Probable pectinesterase/pectinesterase inhibitor 51 (PME51) in Arabidopsis thaliana

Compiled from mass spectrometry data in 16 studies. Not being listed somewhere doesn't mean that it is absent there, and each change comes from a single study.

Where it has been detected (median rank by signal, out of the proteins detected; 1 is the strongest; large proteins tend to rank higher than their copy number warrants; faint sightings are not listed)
leaf; #1700 of 4300 (1 study)
seedling; #2800 of 6000 (6 studies, 2100 to 3600)
seed; #3500 of 7800 (1 study)

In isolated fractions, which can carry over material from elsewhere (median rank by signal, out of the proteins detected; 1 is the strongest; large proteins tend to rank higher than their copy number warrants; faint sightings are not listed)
leaf, apoplastic fluid; #140 of 1300 (1 study)
leaf apoplast, apoplastic fluid; #250 of 1400 (2 studies, 210 to 290)
leaf apoplast, apoplastic fluid (Arabidopsis thaliana with Albugo candida); #380 of 2000 (1 study)
leaf apoplast, apoplastic fluid (Arabidopsis thaliana with Albugo laibachii); #450 of 2000 (1 study)
leaf, cell wall; #680 of 2300 (1 study)

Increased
apoplastic cell wall-associated proteins extracted with CaCl2 from rosettes of Arabidopsis thaliana accession Col-0; cold acclimation vs non-acclimated: 2.2x (n=4)
apoplastic cell wall-associated proteins extracted with CaCl2 from rosettes of Arabidopsis thaliana accession N14; cold acclimation vs non-acclimated: 1.6x (n=4)
seeds of Arabidopsis thaliana accession Cvi-0 vs seeds of Arabidopsis thaliana accession Col-0; Cvi-0 vs Col-0, imbibed seeds, monosomal fraction: 4.3x (n=3)
Arabidopsis thaliana plants; nitrogen starvation vs control with nitrogen, in atg7 knockout: 1.9x (n=4)
Arabidopsis thaliana plants; nitrogen starvation vs control with nitrogen, in atg8 nine-gene mutant: quantified only in atg8 N starvation (n=4)

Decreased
seeds of Arabidopsis thaliana accession Col-0; imbibed (48 h) vs after-ripened seeds, monosomal fraction: 5.5x (n=3)
whole seedlings of Arabidopsis thaliana Col-0 grown 3 days in the dark; 24 h white light vs 0 h (etiolated): 1.6x (n=3)
whole seedlings of Arabidopsis thaliana Col-0 grown 3 days in the dark; 72 h white light vs 0 h (etiolated): 1.9x (n=3)
whole seedlings of Arabidopsis thaliana Col-0 grown 3 days in the dark; 96 h white light vs 0 h (etiolated): 2x (n=3)
seedlings of Arabidopsis thaliana Col-0; 150 mM NaCl for 2 days vs untreated, in Col-0: 1.8x (n=3)
Arabidopsis thaliana plants; carbon starvation vs control with carbon, in atg7 knockout: 12x (n=4)
Arabidopsis thaliana plants; carbon starvation vs control with carbon, in atg8 nine-gene mutant: 14x (n=4)